## Ten-minute biotin labelling by miniTurbo-ZCCHC8 in mouse embryonic stem cells, compared with no added biotin

In mouse embryonic stem cells, the endogenous NEXT scaffold ZCCHC8 carries a miniTurbo biotin ligase that biotinylates proteins in its vicinity. Cells received a ten-minute pulse of biotin or none, and biotinylated proteins were captured on streptavidin beads. ZCCHC8 bridges the helicase MTR4 to RNA-binding partners so that nuclear RNAs can be degraded by the exosome.

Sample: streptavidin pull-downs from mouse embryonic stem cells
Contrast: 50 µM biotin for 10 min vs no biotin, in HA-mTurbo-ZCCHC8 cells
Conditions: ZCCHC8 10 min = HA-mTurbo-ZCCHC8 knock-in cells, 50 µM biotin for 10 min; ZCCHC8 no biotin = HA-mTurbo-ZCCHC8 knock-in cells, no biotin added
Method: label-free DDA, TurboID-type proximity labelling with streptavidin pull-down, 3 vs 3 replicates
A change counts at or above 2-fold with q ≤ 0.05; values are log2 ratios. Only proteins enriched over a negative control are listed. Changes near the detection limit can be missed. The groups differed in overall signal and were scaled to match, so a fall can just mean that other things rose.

Of 1080 proteins compared, 58 were higher and none lower in “ZCCHC8 10 min” than in “ZCCHC8 no biotin”.

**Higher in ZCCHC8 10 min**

| gene name | name | log2 fold change |
| --- | --- | --- |
| Knl1 | Outer kinetochore KNL1 complex subunit KNL1 | +4.5 |
| Kif22 | Kinesin-like protein KIF22 | +4.0 |
| Knop1 | Lysine-rich nucleolar protein 1 | +3.9 |
| Tet2 | Methylcytosine dioxygenase TET2 | +3.4 |
| Taf7 | Transcription initiation factor TFIID subunit 7 | +3.4 |
| Tpx2 | Targeting protein for Xklp2 | +3.2 |
| Setd2 | Histone-lysine N-methyltransferase SETD2 | +3.2 |
| Cwf19l2 | CWF19-like protein 2 | +3.0 |
| Tasor | Protein TASOR | +2.7 |
| Zc3h14 | Zinc finger CCCH domain-containing protein 14 | +2.6 |
| Emsy | BRCA2-interacting transcriptional repressor EMSY | +2.5 |
| Ncoa2 | Nuclear receptor coactivator 2 | +2.5 |
| Gpatch4 | G patch domain-containing protein 4 | +2.4 |
| Tfip11 | Tuftelin-interacting protein 11 | +2.3 |
| Nanog | Homeobox protein NANOG | +2.3 |
| Ubr5 | E3 ubiquitin-protein ligase UBR5 | +2.2 |
| Ncor1 | Nuclear receptor corepressor 1 | +2.1 |
| Rnf20 | E3 ubiquitin-protein ligase BRE1A | +2.0 |
| Znf106 | Zinc finger protein 106 | +2.0 |
| Papolg | Poly(A) polymerase gamma | +2.0 |
| Csnk2a1 | Casein kinase II subunit alpha | +1.9 |
| Kif23 | Kinesin-like protein KIF23 | +1.9 |
| Larp7 | La-related protein 7 | +1.8 |
| Crnkl1 | Crooked neck-like protein 1 | +1.8 |
| Racgap1 | Rac GTPase-activating protein 1 | +1.8 |
| Slu7 | Pre-mRNA-splicing factor SLU7 | +1.8 |
| Ppie | Peptidyl-prolyl cis-trans isomerase E | +1.7 |
| Ncor2 | Nuclear receptor corepressor 2 | +1.6 |
| Anln | Anillin | +1.6 |
| Sf3b5 | Splicing factor 3B subunit 5 | +1.6 |
| Nvl | Nuclear valosin-containing protein-like | +1.5 |
| Sugp1 | SURP and G-patch domain-containing protein 1 | +1.5 |
| Brd4 | Bromodomain-containing protein 4 | +1.5 |
| Bptf | Bromodomain PHD finger transcription factor | +1.4 |
| Depdc7 | DEP domain-containing protein 7 | +1.4 |
| Sugp2 | SURP and G-patch domain-containing protein 2 | +1.4 |
| Cdc73 | Parafibromin | +1.4 |
| Ik | Protein Red | +1.4 |
| Prr12 | Proline-rich protein 12 | +1.3 |
| Paf1 | RNA polymerase II-associated factor 1 homolog | +1.3 |
| Dcaf13 | DDB1- and CUL4-associated factor 13 | +1.3 |
| Ilf3 | Interleukin enhancer-binding factor 3 | +1.3 |
| Sf3b3 | Splicing factor 3B subunit 3 | +1.2 |
| Ess2 | Splicing factor ESS-2 homolog | +1.2 |
| Znf318 | Zinc finger protein 318 | +1.1 |
| Tlk2 | Serine/threonine-protein kinase tousled-like 2 | +1.1 |
| Nop10 | H/ACA ribonucleoprotein complex subunit 3 | +1.1 |
| Cdk13 | Cyclin-dependent kinase 13 | +1.0 |
| Ppil1 | Peptidyl-prolyl cis-trans isomerase-like 1 | +1.0 |

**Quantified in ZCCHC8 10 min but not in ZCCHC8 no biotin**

| gene | protein name | replicates detected |
| --- | --- | --- |
| Prpf18 | Pre-mRNA-splicing factor 18 | 3/3 |
| Nol8 | Nucleolar protein 8 | 3/3 |
| Polr2c | DNA-directed RNA polymerase II subunit RPB3 | 3/3 |
| Ppil3 | Peptidyl-prolyl cis-trans isomerase-like 3 | 3/3 |
| Exo5 | Exonuclease V | 3/3 |
| Bub1 | Mitotic checkpoint serine/threonine-protein kinase BUB1 | 3/3 |
| Wbp4 | WW domain-binding protein 4 | 3/3 |
| Ywhah | 14-3-3 protein eta | 3/3 |
| Tent4b | Terminal nucleotidyltransferase 4B | 3/3 |

Gains after this short pulse resemble those after one hour. They include transcription regulators (TET2, TAF7, SETD2, NCOR1, NCOR2), the pluripotency factor NANOG, and spindle and cytokinesis proteins such as KNL1, KIF22, TPX2, KIF23, RACGAP1 and BUB1. Core NEXT partners are labelled even without added biotin, so they do not stand out here.